## DUT, Deoxyuridine 5'-triphosphate nucleotidohydrolase, mitochondrial in Homo sapiens [P33316] (entries 1 to 283 of 1133)

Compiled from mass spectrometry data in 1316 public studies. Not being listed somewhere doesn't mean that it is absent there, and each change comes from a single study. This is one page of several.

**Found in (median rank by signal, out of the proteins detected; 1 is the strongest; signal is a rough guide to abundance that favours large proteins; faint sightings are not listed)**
- lymphoma cell lines  no. 99 of 9100 (1 study)
- OV81.2 cells  no. 200 of 7200 (1 study)
- KG-1 cells  no. 190 of 6000 (1 study)
- KG-1a cells  no. 190 of 6000 (1 study)
- SKM-1 cells  no. 200 of 6000 (1 study)
- PLB-985 cells  no. 200 of 5900 (1 study)
- U937 cells  no. 190 of 5400 (6 studies, 81 to 610)
- HEL cells  no. 200 of 5500 (1 study)
- HEK293A cells  no. 180 of 4400 (1 study)
- MOLT-4 cells  no. 200 of 5600 (2 studies, 170 to 240)
- HEL92.1.7 cells  no. 220 of 5800 (1 study)
- H1299 cells  no. 260 of 7300 (3 studies, 220 to 1700)
- OCI-AML5 cells  no. 230 of 5900 (1 study)
- RPMI-8226 cells  no. 210 of 4900 (3 studies, 190 to 710)
- ML-2 cells  no. 230 of 5800 (1 study)
- PL-21 cells  no. 230 of 5700 (1 study)
- RS4;11 cells  no. 240 of 5800 (1 study)
- hESC-derived organoids  no. 260 of 7200 (1 study)
- B-ALL cells  no. 140 of 1800 (1 study)
- LP-1 cells  no. 290 of 8100 (1 study)
- Jurkat cells  no. 250 of 5600 (19 studies, middle half 220 to 330)
- NBL-S cells  no. 210 of 3900 (1 study)
- UT-7 cells  no. 250 of 5900 (1 study)
- MD55A3 cells  no. 290 of 7700 (1 study)
- ALL-SIL cells  no. 190 of 3300 (1 study)
- A2780 cells  no. 270 of 6100 (4 studies, 120 to 390)
- Ramos cells  no. 240 of 4500 (5 studies, 140 to 470)
- MOLM-13 cells  no. 250 of 4800 (4 studies, 120 to 590)
- OPM-2 cells  no. 330 of 8100 (1 study)
- HPB-ALL cells  no. 210 of 3200 (1 study)
- SK-N-BE(2)-C cells  no. 260 of 4700 (1 study)
- TEX cells  no. 320 of 6800 (1 study)
- CD4+ CAR-T cells  no. 280 of 5100 (1 study)
- SET-2 cells  no. 300 of 5900 (1 study)
- BE(2)-C cells  no. 300 of 5400 (2 studies, 280 to 310)
- mobilized peripheral blood CD34+ cells  no. 370 of 8300 (1 study)
- activated CD4+ T cells  no. 240 of 3400 (1 study)
- SK-MEL-147 cells  no. 360 of 8000 (1 study)
- A431/CCKBR cells  no. 240 of 3500 (1 study)
- CCRF-CEM cells  no. 250 of 3600 (1 study)
- SK-N-BE(2) cells  no. 340 of 6600 (2 studies, 320 to 360)
- SD-1 cells  no. 320 of 5700 (1 study)
- LOUCY cells  no. 260 of 3600 (1 study)
- IMR-32 cells  no. 240 of 3200 (1 study)
- 143B cells  no. 290 of 4500 (1 study)
- EOL-1 cells  no. 330 of 5900 (1 study)
- SUP-T1 cells  no. 220 of 2700 (2 studies, 200 to 240)
- ChiPS4 cells  no. 270 of 3900 (1 study)
- QBI-293 cells  no. 360 of 7000 (1 study)
- CD8+ CAR-T cells  no. 350 of 6400 (1 study)
- NLF cells  no. 270 of 3600 (1 study)
- SIG-M5 cells  no. 340 of 5800 (1 study)
- BLM cells  no. 390 of 7700 (1 study)
- HEK293 Flp-In cells  no. 410 of 8400 (1 study)
- P12-ICHIKAWA cells  no. 260 of 3300 (1 study)
- PEER cells  no. 260 of 3400 (1 study)
- SEM cells  no. 420 of 8100 (1 study)
- leukemic stem/progenitor cells  no. 420 of 7800 (1 study)
- hematopoietic stem cells  no. 280 of 3500 (1 study)
- prostate cancer cells  no. 400 of 7100 (3 studies, 360 to 900)
- KARPAS-45 cells  no. 280 of 3400 (1 study)
- K562 cells  no. 370 of 5900 (22 studies, middle half 240 to 520)
- SH-SY5Y cells  no. 410 of 7100 (16 studies, middle half 300 to 800)
- SK-N-BE(2) cells (Homo sapiens with Human alphaherpesvirus 3)  no. 370 of 5600 (1 study)
- SQ20B cells  no. 280 of 3200 (1 study)
- Kasumi-1 cells  no. 340 of 4500 (3 studies, 320 to 870)
- OCI-AML2 cells  no. 370 of 5200 (2 studies, 180 to 570)
- MV4-11 cells  no. 410 of 6300 (6 studies, 120 to 750)
- Mono-Mac-6 cells  no. 400 of 6000 (1 study)
- T cells  no. 330 of 3900 (6 studies, 140 to 800)
- HSB-2 cells  no. 310 of 3300 (1 study)
- C1R cells  no. 250 of 2200 (1 study)
- HAP1 cells  no. 450 of 7000 (12 studies, middle half 400 to 1100)
- MM6 cells  no. 420 of 5900 (1 study)
- HMC3 cells  no. 490 of 8100 (2 studies, 390 to 590)
- motor cortex  no. 310 of 3000 (1 study)
- A375R cells  no. 420 of 5600 (1 study)
- BeWo b30 cells  no. 360 of 4000 (1 study)
- AC16 cells  no. 470 of 6500 (2 studies, 320 to 610)
- PANC-1 and stellate cell co-culture  no. 270 of 2200 (1 study)
- imBMEP-A cells  no. 350 of 3500 (1 study)
- BEAS-2B cells  no. 290 of 2500 (3 studies, 180 to 360)
- U1 cells (Homo sapiens with Human immunodeficiency virus 1)  no. 480 of 6400 (1 study)
- MOLT-16 cells  no. 340 of 3400 (1 study)
- T-REx-293 cells  no. 500 of 7100 (2 studies, 290 to 710)
- U251 cells  no. 450 of 5400 (3 studies, 380 to 520)
- THP-1 cells  no. 400 of 4400 (20 studies, middle half 220 to 930)
- LS174T cells  no. 420 of 4700 (2 studies, 270 to 570)
- ME-1 cells  no. 470 of 5800 (1 study)
- MFM223 and MDA-MB-231 cells  no. 520 of 6900 (1 study)
- PeTa cells  no. 380 of 3700 (1 study)
- pluripotent stem cells  no. 480 of 5600 (1 study)
- OCI-AML3 cells  no. 420 of 4300 (3 studies, 340 to 1000)
- HL-60 cells  no. 430 of 4600 (6 studies, 95 to 2000)
- skin tumor  no. 520 of 6500 (1 study)
- H441 cells  no. 560 of 7600 (3 studies, 490 to 1500)
- MEG-01 cells  no. 560 of 7300 (2 studies, 240 to 870)
- hCMEC/D3 cells  no. 480 of 5500 (2 studies, 320 to 650)
- AMO-1 cells  no. 410 of 3900 (2 studies, 360 to 470)
- H460 cells  no. 460 of 4800 (2 studies, 440 to 480)
- induced pluripotent stem cells  no. 540 of 6700 (19 studies, middle half 370 to 690)
- HUVEC-CS cells  no. 520 of 5900 (1 study)
- Panc-1 cells  no. 510 of 5600 (8 studies, middle half 480 to 780)
- pelvis  no. 500 of 5400 (1 study)
- OCI cells  no. 360 of 2900 (1 study)
- THP-1 cells (Homo sapiens with Semliki Forest virus)  no. 480 of 4900 (1 study)
- blastocyst  no. 530 of 5800 (1 study)
- BJ-5ta cells  no. 560 of 6400 (1 study)
- MelJuSo cells  no. 500 of 5000 (2 studies, 230 to 780)
- vertebra  no. 540 of 5700 (1 study)
- 22Rv1 cells  no. 510 of 5100 (9 studies, middle half 430 to 890)
- H9 embryonic stem cells  no. 490 of 4600 (1 study)
- A549-ACE2 cells  no. 540 of 5700 (3 studies, 480 to 1500)
- NB4 cells  no. 510 of 4900 (2 studies, 260 to 750)
- SK-MEL-2 cells  no. 590 of 6600 (1 study)
- NCI-H660 cells  no. 700 of 9500 (1 study)
- JSQ-3 cells  no. 420 of 3300 (1 study)
- KMS-34 cells  no. 500 of 4700 (1 study)
- Flp-In 293 cells  no. 650 of 7700 (1 study)
- LN-229 cells  no. 330 of 2000 (2 studies, 310 to 350)
- induced regulatory T cells  no. 440 of 3500 (1 study)
- low-density neutrophils  no. 420 of 3200 (1 study)
- ABC-1 cells  no. 430 of 3300 (1 study)
- LX-2 cells  no. 640 of 7300 (2 studies, 260 to 1000)
- A549-ACE2 cells (Homo sapiens with Severe acute respiratory syndrome-related coronavirus)  no. 570 of 5700 (1 study)
- A549-ACE2 cells (Homo sapiens with Severe acute respiratory syndrome coronavirus 2)  no. 570 of 5700 (3 studies, 480 to 1600)
- A431 cells  no. 590 of 6200 (4 studies, 270 to 1000)
- U-87 MG cells  no. 650 of 7400 (3 studies, 410 to 1700)
- SCaBER cells  no. 560 of 5400 (1 study)
- HGEK-16 gingival keratinocytes  no. 420 of 3100 (1 study)
- HEK293T cells  no. 540 of 5100 (48 studies, middle half 440 to 910)
- WaGa cells (Homo sapiens with Merkel cell polyomavirus)  no. 490 of 4200 (1 study)
- WM239A cells  no. 650 of 7200 (1 study)
- LPS141 cells  no. 630 of 6600 (1 study)
- HGEK-16 gingival keratinocytes (Homo sapiens with Aggregatibacter actinomycetemcomitans)  no. 440 of 3300 (1 study)
- Burkitt lymphoma tumor  no. 540 of 4900 (1 study)
- IMR-90 cells  no. 670 of 7500 (1 study)
- SU-DIPGXIII cells  no. 400 of 2600 (1 study)
- EGI-1 cells  no. 600 of 5800 (1 study)
- Panc 10.05 cells  no. 580 of 5500 (1 study)
- HGEK-16 gingival keratinocytes (Homo sapiens with Aggregatibacter aphrophilus)  no. 450 of 3300 (1 study)
- germinal vesicle oocytes  no. 620 of 6000 (1 study)
- diffuse intrinsic pontine glioma cells  no. 410 of 2600 (1 study)
- T-ALL cells  no. 570 of 4800 (2 studies, 390 to 740)
- MNT-1 cells  no. 620 of 5800 (2 studies, 590 to 650)
- MM.1S cells  no. 630 of 5600 (8 studies, middle half 370 to 780)
- LM3 cells  no. 610 of 5300 (1 study)
- HGEK-16 gingival keratinocytes (Homo sapiens with Aggregatibacter aphrophilus with Aggregatibacter actinomycetemcomitans)  no. 490 of 3300 (1 study)
- stem cell-derived islets  no. 580 of 4700 (1 study)
- HEK293 cells  no. 630 of 5400 (53 studies, middle half 470 to 930)
- AML cells  no. 650 of 5800 (4 studies, 210 to 2500)
- EBC-1 cells  no. 600 of 5000 (2 studies, 520 to 690)
- mammary xenograft tumor (Homo sapiens with Mus musculus)  no. 780 of 8100 (1 study)
- Merkel cell carcinoma xenograft tumor (Homo sapiens with Mus musculus)  no. 900 of 11000 (1 study)
- cultured adipocytes  no. 670 of 6000 (1 study)
- tumor pericytes  no. 650 of 5600 (1 study)
- SW620 cells  no. 630 of 5000 (6 studies, 350 to 1200)
- PNT1A cells  no. 650 of 5300 (1 study)
- 293T cells  no. 650 of 5400 (2 studies, 380 to 920)
- IGROV1 cells  no. 640 of 5200 (1 study)
- TT cells  no. 800 of 8100 (1 study)
- CD34+ hematopoietic stem/progenitor cells  no. 750 of 7000 (1 study)
- RKO cells  no. 650 of 5200 (9 studies, middle half 600 to 910)
- HMEC-1 cells  no. 520 of 3300 (1 study)
- JeKo-1 cells  no. 670 of 5500 (1 study)
- MKL-1 cells (Homo sapiens with Merkel cell polyomavirus)  no. 570 of 3900 (1 study)
- Ewing sarcoma cells  no. 780 of 7300 (1 study)
- SeAx cells  no. 540 of 3500 (1 study)
- A375 cells  no. 690 of 5600 (16 studies, middle half 460 to 820)
- HEK293T cells (Homo sapiens with Human immunodeficiency virus 1)  no. 260 of 800 (1 study)
- 1321N1 cells  no. 960 of 11000 (1 study)
- HEK293T cells (Homo sapiens with Human immunodeficiency virus 2)  no. 260 of 820 (1 study)
- 2-cell embryo  no. 730 of 6100 (1 study)
- iPSC-derived cardiomyocyte differentiation culture  no. 620 of 4400 (1 study)
- DLD-1 cells  no. 610 of 4200 (8 studies, middle half 510 to 690)
- RPTEC/TERT1 cells  no. 540 of 3300 (2 studies, 510 to 580)
- SW480 cells  no. 760 of 6500 (9 studies, middle half 640 to 1100)
- AC16 cells (Homo sapiens with Severe acute respiratory syndrome coronavirus 2)  no. 630 of 4400 (1 study)
- T2 cells  no. 650 of 4700 (1 study)
- pericytes (Homo sapiens with Human immunodeficiency virus 1 with Severe acute respiratory syndrome coronavirus 2)  no. 770 of 6500 (1 study)
- CD4+ T cells  no. 690 of 5200 (4 studies, 180 to 1300)
- SW48 cells  no. 560 of 3400 (1 study)
- pericytes (Homo sapiens with Severe acute respiratory syndrome coronavirus 2)  no. 780 of 6500 (1 study)
- KBM-7 cells  no. 850 of 7500 (1 study)
- HD-MB03 cells  no. 640 of 4300 (2 studies, 290 to 1000)
- UM-UC-3 cells  no. 630 of 4100 (2 studies, 530 to 730)
- neuroblastoma cells  no. 510 of 2700 (2 studies, 470 to 550)
- pancreatic ductal adenocarcinoma cells  no. 370 of 1400 (1 study)
- femoral artery  no. 600 of 3600 (1 study)
- EA.hy926 cells  no. 880 of 7900 (2 studies, 600 to 1200)
- OECM-1 cells  no. 810 of 6700 (1 study)
- dental pulp stem cells  no. 660 of 4400 (1 study)
- jejunal enteroids  no. 820 of 6700 (1 study)
- hTERT RPE-1 cells  no. 840 of 7100 (3 studies, 510 to 2000)
- LUHMES cells  no. 690 of 4700 (2 studies, 340 to 1000)
- RERF-LC-KJ cells  no. 570 of 3300 (1 study)
- CD34+ bone marrow cells  no. 640 of 4100 (1 study)
- NT2 cells  no. 780 of 6100 (2 studies, 620 to 950)
- DU145 cells  no. 790 of 6200 (2 studies, 670 to 920)
- HPNE cells  no. 710 of 4900 (1 study)
- 293T cells (Homo sapiens with Severe acute respiratory syndrome coronavirus 2)  no. 880 of 7600 (1 study)
- PEO1 cells  no. 810 of 6300 (1 study)
- HMy2.C1R cells  no. 900 of 7700 (1 study)
- HT-29 cells  no. 890 of 7500 (5 studies, 370 to 2500)
- 2102Ep cells  no. 580 of 3200 (1 study)
- colon cancer cells  no. 810 of 6100 (1 study)
- OVCAR-8 cells  no. 810 of 6000 (3 studies, 570 to 3300)
- Expi293F cells  no. 610 of 3400 (1 study)
- OSU-CLL cells  no. 300 of 840 (1 study)
- gastric cancer cell lines  no. 910 of 7500 (1 study)
- PL45 cells  no. 530 of 2500 (1 study)
- neuroepithelial stem cells  no. 600 of 3200 (1 study)
- SCC61 cells  no. 610 of 3300 (1 study)
- H292 cells  no. 440 of 1700 (1 study)
- medial ganglionic eminence  no. 300 of 760 (1 study)
- telencephalic organoids  no. 830 of 5900 (1 study)
- neural progenitor cells  no. 830 of 5700 (5 studies, 660 to 1400)
- ES-2 cells  no. 760 of 4800 (1 study)
- bone marrow  no. 680 of 3800 (2 studies, 650 to 710)
- acute myeloid leukemia cells  no. 720 of 4300 (1 study)
- tonsil  no. 660 of 3600 (2 studies, 410 to 910)
- SNU-387 cells  no. 880 of 6300 (2 studies, 320 to 1400)
- differentiated SH-SY5Y cells  no. 400 of 1300 (1 study)
- cancer cell lines  no. 930 of 6900 (2 studies, 740 to 1100)
- SUM159PT cells  no. 830 of 5600 (6 studies, 280 to 2300)
- trophectoderm-like cells  no. 1000 of 8600 (1 study)
- MCF7 cells  no. 720 of 4200 (35 studies, middle half 450 to 970)
- MAST109 cells  no. 1000 of 8700 (1 study)
- choroid plexus organoids  no. 890 of 6300 (1 study)
- 92-1 cells  no. 610 of 2900 (1 study)
- U2OS cells  no. 810 of 5200 (18 studies, middle half 510 to 890)
- T24 cells  no. 750 of 4400 (4 studies, 580 to 2700)
- ECRF24 cells  no. 650 of 3300 (1 study)
- BT-474 cells  no. 870 of 5800 (4 studies, 390 to 3000)
- cholangiocytes  no. 980 of 7500 (1 study)
- RPE1 cells  no. 630 of 3000 (5 studies, 520 to 1000)
- SCC-25 cells  no. 660 of 3300 (1 study)
- ACHN cells  no. 680 of 3400 (1 study)
- BxPC-3 cells  no. 680 of 3300 (3 studies, 480 to 680)
- SKOV3-IP1 cells  no. 930 of 6300 (1 study)
- OE33 cells  no. 800 of 4600 (2 studies, 410 to 1200)
- SW1990 cells  no. 1000 of 7000 (1 study)
- pelvis bone marrow  no. 890 of 5500 (1 study)
- HSMM-C3 cells  no. 770 of 4100 (1 study)
- brain microvascular endothelial cells  no. 840 of 4900 (5 studies, 550 to 850)
- H1688 cells  no. 560 of 2200 (1 study)
- iPSC-derived myoblasts  no. 910 of 5700 (1 study)
- LNCaP AI cells  no. 1000 of 6700 (1 study)
- oocytes  no. 540 of 1900 (1 study)
- lymphoblastoid cells  no. 740 of 3600 (2 studies, 600 to 880)
- SK-MEL-239 cells  no. 840 of 4700 (1 study)
- Patu-T cells  no. 650 of 2800 (1 study)
- NCI-H1975 cells  no. 910 of 5500 (2 studies, 690 to 1100)
- LS1034 cells  no. 1100 of 7900 (1 study)
- DAOY cells  no. 970 of 5900 (2 studies, 320 to 1600)
- OV231 cells  no. 1100 of 7200 (1 study)
- Ewing sarcoma xenograft tumors (Homo sapiens with Mus musculus)  no. 940 of 5600 (1 study)
- OVCAR-3 cells  no. 1100 of 7300 (3 studies, 930 to 1500)
- medulloblastoma  no. 1100 of 7700 (2 studies, 630 to 1600)
- chorionic villus  no. 330 of 680 (1 study)
- aortic smooth muscle cells  no. 920 of 5300 (1 study)
- HCA2 fibroblasts  no. 560 of 2000 (1 study)
- WM-266-4 cells  no. 630 of 2500 (1 study)
- glioblastoma primary cells  no. 720 of 3200 (1 study)
- temporal artery  no. 830 of 4200 (1 study)
- occipital artery  no. 840 of 4200 (1 study)
- 451Lu cells  no. 810 of 4000 (1 study)
- MUTZ-3 cells  no. 840 of 4200 (1 study)
- C-28/I2 cells  no. 800 of 3800 (1 study)
- MDA-MB-436 cells  no. 530 of 1600 (1 study)
- T47D cells  no. 860 of 4300 (8 studies, middle half 450 to 1700)
- brain endothelial cells  no. 1200 of 8500 (1 study)
- AML blasts  no. 1000 of 5800 (2 studies, 600 to 1400)
- gingival fibroblasts (Homo sapiens with Human alphaherpesvirus 1)  no. 950 of 5200 (1 study)
- JHOC-5 cells  no. 1100 of 6900 (2 studies, 930 to 1300)
- stem cell-derived cerebral organoids  no. 1000 of 5600 (1 study)
- NIH:OVCAR-3 cells  no. 940 of 4900 (1 study)
- vertebral bone marrow  no. 380 of 760 (1 study)
- VCaP cells  no. 1100 of 6300 (2 studies, 650 to 1500)
- HaCaT cells  no. 660 of 2300 (10 studies, middle half 340 to 860)
- HSC-6 cells  no. 780 of 3200 (1 study)
- ERα-CALUX cells  no. 940 of 4700 (1 study)
- C-33 A cells  no. 510 of 1400 (1 study)